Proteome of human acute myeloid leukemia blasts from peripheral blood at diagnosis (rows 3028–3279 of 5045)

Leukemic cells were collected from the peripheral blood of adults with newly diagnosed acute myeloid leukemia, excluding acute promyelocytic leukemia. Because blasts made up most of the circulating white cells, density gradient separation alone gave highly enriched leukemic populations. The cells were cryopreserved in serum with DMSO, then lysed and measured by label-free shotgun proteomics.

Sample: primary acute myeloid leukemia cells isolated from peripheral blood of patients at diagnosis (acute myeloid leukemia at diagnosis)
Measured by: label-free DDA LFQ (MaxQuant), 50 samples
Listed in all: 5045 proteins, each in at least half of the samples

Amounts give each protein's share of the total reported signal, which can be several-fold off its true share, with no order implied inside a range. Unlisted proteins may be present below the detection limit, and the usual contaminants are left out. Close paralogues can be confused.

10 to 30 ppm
ABR – Active breakpoint cluster region-related protein [Q12979]
ACOT8 – Acyl-coenzyme A thioesterase 8 [O14734]
ACP3 – Prostatic acid phosphatase [P15309]
ACSS2 – Acetyl-coenzyme A synthetase, cytoplasmic [Q9NR19]
ADH7 – All-trans-retinol dehydrogenase [NAD(+)] ADH7 [P40394]
AGL – Glycogen debranching enzyme [P35573]
AGPAT3 – 1-acyl-sn-glycerol-3-phosphate acyltransferase gamma [Q9NRZ7]
AMPD3 – AMP deaminase 3 [Q01432]
ANK1 – Ankyrin-1 [P16157]
AP3S1 – AP-3 complex subunit sigma-1 [Q92572]
ARFIP1 – Arfaptin-1 [P53367]
ARIH1 – E3 ubiquitin-protein ligase ARIH1 [Q9Y4X5]
ARMT1 – Damage-control phosphatase ARMT1 [Q9H993]
ASL – Argininosuccinate lyase [P04424]
ATRX – Transcriptional regulator ATRX [P46100]
AUP1 – Lipid droplet-regulating VLDL assembly factor AUP1 [Q9Y679]
BABAM1 – BRISC and BRCA1-A complex member 1 [Q9NWV8]
BAK1 – Bcl-2 homologous antagonist/killer [Q16611]
BCL2 – Apoptosis regulator Bcl-2 [P10415]
BLOC1S2 – Biogenesis of lysosome-related organelles complex 1 subunit 2 [Q6QNY1]
BORCS6 – BLOC-1-related complex subunit 6 [Q96GS4]
BST2 – Bone marrow stromal antigen 2 [Q10589]
C6orf120 – UPF0669 protein C6orf120 [Q7Z4R8]
C8orf82 – UPF0598 protein C8orf82 [Q6P1X6]
CALD1 – Caldesmon [Q05682]
CARD19 – Caspase recruitment domain-containing protein 19 [Q96LW7]
CASP8 – Caspase-8 [Q14790]
CBR3 – Carbonyl reductase [NADPH] 3 [O75828]
CCDC88B – Coiled-coil domain-containing protein 88B [A6NC98]
CD300A – CMRF35-like molecule 8 [Q9UGN4]
CD55 – Complement decay-accelerating factor [P08174]
CD68 – Macrosialin [P34810]
CD84 – SLAM family member 5 [Q9UIB8]
CDK7 – Cyclin-dependent kinase 7 [P50613]
CELF1 – CUGBP Elav-like family member 1 [Q92879]
CFDP1 – Craniofacial development protein 1 [Q9UEE9]
CFP – Properdin [P27918]
CHD2 – Chromodomain-helicase-DNA-binding protein 2 [O14647]
CHLSN – Protein cholesin [Q9BRJ6]
CHMP1A – Charged multivesicular body protein 1a [Q9HD42]
CHMP1B – Charged multivesicular body protein 1b [Q7LBR1]
CHMP6 – Charged multivesicular body protein 6 [Q96FZ7]
CLCN7 – H(+)/Cl(-) exchange transporter 7 [P51798]
CLPTM1L – Lipid scramblase CLPTM1L [Q96KA5]
CLTCL1 – Clathrin heavy chain 2 [P53675]
CLU – Clusterin [P10909]
CLYBL – Citramalyl-CoA lyase, mitochondrial [Q8N0X4]
COL6A1 – Collagen alpha-1(VI) chain [P12109]
COMMD2 – COMM domain-containing protein 2 [Q86X83]
COMMD5 – COMM domain-containing protein 5 [Q9GZQ3]
COX20 – Cytochrome c oxidase assembly protein COX20, mitochondrial [Q5RI15]
COX7C – Cytochrome c oxidase subunit 7C, mitochondrial [P15954]
CPSF4 – Cleavage and polyadenylation specificity factor subunit 4 [O95639]
CRTAP – Cartilage-associated protein [O75718]
CSNK1A1 – Casein kinase I isoform alpha [P48729]
CST3 – Cystatin-C [P01034]
CSTB – Cystatin-B [P04080]
CXXC1 – CXXC-type zinc finger protein 1 [Q9P0U4]
DCAF7 – DDB1- and CUL4-associated factor 7 [P61962]
DHRS7B – Dehydrogenase/reductase SDR family member 7B [Q6IAN0]
DHX36 – ATP-dependent DNA/RNA helicase DHX36 [Q9H2U1]
DNAJC19 – Mitochondrial import inner membrane translocase subunit TIM14 [Q96DA6]
DNASE2 – Deoxyribonuclease-2-alpha [O00115]
DOK1 – Docking protein 1 [Q99704]
DYNLT1 – Dynein light chain Tctex-type 1 [P63172]
EHMT1 – Histone-lysine N-methyltransferase EHMT1 [Q9H9B1]
EIF2B3 – Translation initiation factor eIF2B subunit gamma [Q9NR50]
ELOVL5 – Very long chain fatty acid elongase 5 [Q9NYP7]
EMC7 – Endoplasmic reticulum membrane protein complex subunit 7 [Q9NPA0]
ERLEC1 – Endoplasmic reticulum lectin 1 [Q96DZ1]
EXOC7 – Exocyst complex component 7 [Q9UPT5]
EXOSC1 – Exosome complex component CSL4 [Q9Y3B2]
FAF1 – FAS-associated factor 1 [Q9UNN5]
FAHD2A/FAHD2B – Oxaloacetate tautomerase FAHD2A, mitochondrial [Q96GK7]
FAM107B – Protein FAM107B [Q9H098]
FCGR1A – High affinity immunoglobulin gamma Fc receptor I [P12314]
FCGR2A – Low affinity immunoglobulin gamma Fc region receptor II-a [P12318]
FIBP – Acidic fibroblast growth factor intracellular-binding protein [O43427]
FOXP1 – Forkhead box protein P1 [Q9H334]
GALNS – N-acetylgalactosamine-6-sulfatase [P34059]
GBP1 – Guanylate-binding protein 1 [P32455]
GHDC – GH3 domain-containing protein [Q8N2G8]
GIMAP8 – GTPase IMAP family member 8 [Q8ND71]
GNA14 – Guanine nucleotide-binding protein subunit alpha-14 [O95837]
GNG2 – Guanine nucleotide-binding protein G(I)/G(S)/G(O) subunit gamma-2 [P59768]
GNPAT – Dihydroxyacetone phosphate acyltransferase [O15228]
GON7 – EKC/KEOPS complex subunit GON7 [Q9BXV9]
GSTM2 – Glutathione S-transferase Mu 2 [P28161]
HACD4 – Very-long-chain (3R)-3-hydroxyacyl-CoA dehydratase 4 [Q5VWC8]
HEXIM1 – Protein HEXIM1 [O94992]
HOXA10 – Homeobox protein Hox-A10 [P31260]
HSD17B8 – (3R)-3-hydroxyacyl-CoA dehydrogenase [Q92506]
HSPBP1 – Hsp70-binding protein 1 [Q9NZL4]
HYI – Putative hydroxypyruvate isomerase [Q5T013]
IBA57 – Iron-sulfur cluster assembly factor IBA57, mitochondrial [Q5T440]
IGFBP2 – Insulin-like growth factor-binding protein 2 [P18065]
IKBIP – Inhibitor of nuclear factor kappa-B kinase-interacting protein [Q70UQ0]
IL1RAP – Interleukin-1 receptor accessory protein [Q9NPH3]
IRAK3 – Interleukin-1 receptor-associated kinase 3 [Q9Y616]
ISCA2 – Iron-sulfur cluster assembly 2 homolog, mitochondrial [Q86U28]
ITPRIP – Inositol 1,4,5-trisphosphate receptor-interacting protein [Q8IWB1]
KBTBD11 – Kelch repeat and BTB domain-containing protein 11 [O94819]
KPNA1 – Importin subunit alpha-5 [P52294]
L2HGDH – L-2-hydroxyglutarate dehydrogenase, mitochondrial [Q9H9P8]
LCLAT1 – Lysocardiolipin acyltransferase 1 [Q6UWP7]
LMAN2L – VIP36-like protein [Q9H0V9]
LMF2 – Lipase maturation factor 2 [Q9BU23]
LRRK2 – Leucine-rich repeat serine/threonine-protein kinase 2 [Q5S007]
LRWD1 – Leucine-rich repeat and WD repeat-containing protein 1 [Q9UFC0]
LSM1 – U6 snRNA-associated Sm-like protein LSm1 [O15116]
LXN – Latexin [Q9BS40]
MAN2B2 – Epididymis-specific alpha-mannosidase [Q9Y2E5]
MCAT – Malonyl-CoA-acyl carrier protein transacylase, mitochondrial [Q8IVS2]
MED1 – Mediator of RNA polymerase II transcription subunit 1 [Q15648]
MED23 – Mediator of RNA polymerase II transcription subunit 23 [Q9ULK4]
MEN1 – Menin [O00255]
MIA2 – Melanoma inhibitory activity protein 2 [Q96PC5]
MIA3 – Transport and Golgi organization protein 1 homolog [Q5JRA6]
MKI67 – Proliferation marker protein Ki-67 [P46013]
MME – Neprilysin [P08473]
MPC2 – Mitochondrial pyruvate carrier 2 [O95563]
MRPL16 – Large ribosomal subunit protein uL16m [Q9NX20]
MRPL23 – Large ribosomal subunit protein uL23m [Q16540]
MRPL40 – Large ribosomal subunit protein mL40 [Q9NQ50]
MRPL41 – Large ribosomal subunit protein mL41 [Q8IXM3]
MRPL49 – Large ribosomal subunit protein mL49 [Q13405]
MRPL50 – Large ribosomal subunit protein mL50 [Q8N5N7]
MRPL57 – Large ribosomal subunit protein mL63 [Q9BQC6]
MRPS16 – Small ribosomal subunit protein bS16m [Q9Y3D3]
MRPS18A – Large ribosomal subunit protein mL66 [Q9NVS2]
MSL1 – Male-specific lethal 1 homolog [Q68DK7]
MT-ND1 – NADH-ubiquinone oxidoreductase chain 1 [P03886]
MTHFD1L – Monofunctional C1-tetrahydrofolate synthase, mitochondrial [Q6UB35]
MYO5A – Unconventional myosin-Va [Q9Y4I1]
NADSYN1 – Glutamine-dependent NAD(+) synthetase [Q6IA69]
NAPG – Gamma-soluble NSF attachment protein [Q99747]
NCBP2 – Nuclear cap-binding protein subunit 2 [P52298]
NDUFAF4 – NADH dehydrogenase [ubiquinone] 1 alpha subcomplex assembly factor 4 [Q9P032]
NDUFS6 – NADH dehydrogenase [ubiquinone] iron-sulfur protein 6, mitochondrial [O75380]
NEK7 – Serine/threonine-protein kinase Nek7 [Q8TDX7]
NFE2 – Transcription factor NF-E2 45 kDa subunit [Q16621]
NOC3L – Nucleolar complex protein 3 homolog [Q8WTT2]
NOSIP – Nitric oxide synthase-interacting protein [Q9Y314]
NSUN5 – 28S rRNA (cytosine-C(5))-methyltransferase [Q96P11]
OAS3 – 2'-5'-oligoadenylate synthase 3 [Q9Y6K5]
OGA – Protein O-GlcNAcase [O60502]
OS9 – Protein OS-9 [Q13438]
OXSM – 3-oxoacyl-[acyl-carrier-protein] synthase, mitochondrial [Q9NWU1]
P2RX4 – P2X purinoceptor 4 [Q99571]
PACS1 – Phosphofurin acidic cluster sorting protein 1 [Q6VY07]
PARP4 – Protein mono-ADP-ribosyltransferase PARP4 [Q9UKK3]
PCBD1 – Pterin-4-alpha-carbinolamine dehydratase [P61457]
PCF11 – Pre-mRNA cleavage complex 2 protein Pcf11 [O94913]
PDLIM2 – PDZ and LIM domain protein 2 [Q96JY6]
PEX14 – Peroxisomal membrane protein PEX14 [O75381]
PGP – Glycerol-3-phosphate phosphatase [A6NDG6]
PHKB – Phosphorylase b kinase regulatory subunit beta [Q93100]
PI4KA – Phosphatidylinositol 4-kinase alpha [P42356]
PIH1D1 – PIH1 domain-containing protein 1 [Q9NWS0]
PIN4 – Peptidyl-prolyl cis-trans isomerase NIMA-interacting 4 [Q9Y237]
PLOD1 – Procollagen-lysine,2-oxoglutarate 5-dioxygenase 1 [Q02809]
PMM2 – Phosphomannomutase 2 [O15305]
PNO1 – RNA-binding protein PNO1 [Q9NRX1]
POLR1G – DNA-directed RNA polymerase I subunit RPA34 [O15446]
POLR2D – DNA-directed RNA polymerase II subunit RPB4 [O15514]
POU2F1 – POU domain, class 2, transcription factor 1 [P14859]
PPIP5K2 – Inositol hexakisphosphate and diphosphoinositol-pentakisphosphate kinase 2 [O43314]
PPM1A – Protein phosphatase 1A [P35813]
PRAF2 – PRA1 family protein 2 [O60831]
PSMG1 – Proteasome assembly chaperone 1 [O95456]
PTGR3 – Prostaglandin reductase 3 [Q8N4Q0]
PTMS – Parathymosin [P20962]
PUM1 – Pumilio homolog 1 [Q14671]
PYCR2 – Pyrroline-5-carboxylate reductase 2 [Q96C36]
RAB3A – Ras-related protein Rab-3A [P20336]
RABL6 – Rab-like protein 6 [Q3YEC7]
RAP1GAP2 – Rap1 GTPase-activating protein 2 [Q684P5]
RBM5 – RNA-binding protein 5 [P52756]
RBM7 – RNA-binding protein 7 [Q9Y580]
RCOR1 – REST corepressor 1 [Q9UKL0]
RDX – Radixin [P35241]
RGS19 – Regulator of G-protein signaling 19 [P49795]
RIC8A – Chaperone Ric-8A [Q9NPQ8]
RINT1 – RAD50-interacting protein 1 [Q6NUQ1]
RIOX1 – Ribosomal oxygenase 1 [Q9H6W3]
RIPOR2 – Rho family-interacting cell polarization regulator 2 [Q9Y4F9]
ROCK2 – Rho-associated protein kinase 2 [O75116]
RPL37 – Large ribosomal subunit protein eL37 [P61927]
RPRD1A – Regulation of nuclear pre-mRNA domain-containing protein 1A [Q96P16]
RPS4Y1 – Small ribosomal subunit protein eS4, Y isoform 1 [P22090]
RRP7A – Ribosomal RNA-processing protein 7 homolog A [Q9Y3A4]
SAMD9 – Sterile alpha motif domain-containing protein 9 [Q5K651]
SARDH – Sarcosine dehydrogenase, mitochondrial [Q9UL12]
SATB1 – DNA-binding protein SATB1 [Q01826]
SCFD2 – Sec1 family domain-containing protein 2 [Q8WU76]
SCYL1 – N-terminal kinase-like protein [Q96KG9]
SETD3 – Actin-histidine N-methyltransferase [Q86TU7]
SGPL1 – Sphingosine-1-phosphate lyase 1 [O95470]
SIGLEC9 – Sialic acid-binding Ig-like lectin 9 [Q9Y336]
SKIC2 – Superkiller complex protein 2 [Q15477]
SLC2A1 – Solute carrier family 2, facilitated glucose transporter member 1 [P11166]
SMAD2/SMAD3 – Mothers against decapentaplegic homolog 2 [Q15796]
SMC5 – Structural maintenance of chromosomes protein 5 [Q8IY18]
SMN1 – Survival motor neuron protein [Q16637]
SMYD3 – Histone-lysine N-methyltransferase SMYD3 [Q9H7B4]
SNX17 – Sorting nexin-17 [Q15036]
SP1 – Transcription factor Sp1 [P08047]
SPAG7 – Sperm-associated antigen 7 [O75391]
SS18 – Protein SSXT [Q15532]
SSU72 – RNA polymerase II subunit A C-terminal domain phosphatase SSU72 [Q9NP77]
STK24 – Serine/threonine-protein kinase 24 [Q9Y6E0]
SUPT4H1 – Transcription elongation factor SPT4 [P63272]
SURF6 – Surfeit locus protein 6 [O75683]
TACC3 – Transforming acidic coiled-coil-containing protein 3 [Q9Y6A5]
TANGO2 – Transport and Golgi organization protein 2 homolog [Q6ICL3]
TARS2 – Threonine--tRNA ligase, mitochondrial [Q9BW92]
TBCE – Tubulin-specific chaperone E [Q15813]
TBK1 – Serine/threonine-protein kinase TBK1 [Q9UHD2]
TIMM23/TIMM23B – Mitochondrial import inner membrane translocase subunit Tim23 [O14925]
TIMM8A – Mitochondrial import inner membrane translocase subunit Tim8 A [O60220]
TM9SF1 – Transmembrane 9 superfamily member 1 [O15321]
TMEM209 – Transmembrane protein 209 [Q96SK2]
TMT1B – Thiol S-methyltransferase TMT1B [Q6UX53]
TNPO2 – Transportin-2 [O14787]
TOP2A – DNA topoisomerase 2-alpha [P11388]
TOX4 – TOX high mobility group box family member 4 [O94842]
TP53I3 – Quinone oxidoreductase PIG3 [Q53FA7]
TPSAB1/TPSB2 – Tryptase alpha/beta-1 [Q15661]
TRIM23/ARL4C – E3 ubiquitin-protein ligase TRIM23 [P36406]
TRIM33 – E3 ubiquitin-protein ligase TRIM33 [Q9UPN9]
TSPAN14 – Tetraspanin-14 [Q8NG11]
TSTD1 – Thiosulfate:glutathione sulfurtransferase [Q8NFU3]
TUBGCP3 – Gamma-tubulin complex component 3 [Q96CW5]
UBA52 – Ubiquitin-ribosomal protein eL40 fusion protein [P62987]
UBE2Z – Ubiquitin-conjugating enzyme E2 Z [Q9H832]
UBL5 – Ubiquitin-like protein 5 [Q9BZL1]
URB1 – Nucleolar pre-ribosomal-associated protein 1 [O60287]
USP3 – Ubiquitin carboxyl-terminal hydrolase 3 [Q9Y6I4]
USP4 – Ubiquitin carboxyl-terminal hydrolase 4 [Q13107]
UTP3 – Something about silencing protein 10 [Q9NQZ2]
UTP6 – U3 small nucleolar RNA-associated protein 6 homolog [Q9NYH9]
VPS39 – Vam6/Vps39-like protein [Q96JC1]
WDFY4 – WD repeat- and FYVE domain-containing protein 4 [Q6ZS81]
WDR37 – WD repeat-containing protein 37 [Q9Y2I8]
WDR44 – WD repeat-containing protein 44 [Q5JSH3]
WDR70 – WD repeat-containing protein 70 [Q9NW82]
YIF1B – Protein YIF1B [Q5BJH7]
YKT6 – Synaptobrevin homolog YKT6 [O15498]
YME1L1 – ATP-dependent zinc metalloprotease YME1L1 [Q96TA2]
ZMYND8 – MYND-type zinc finger-containing chromatin reader ZMYND8 [Q9ULU4]
ZNF787 – Zinc finger protein 787 [Q6DD87]
ZZEF1 – Zinc finger ZZ-type and EF-hand domain-containing protein 1 [O43149]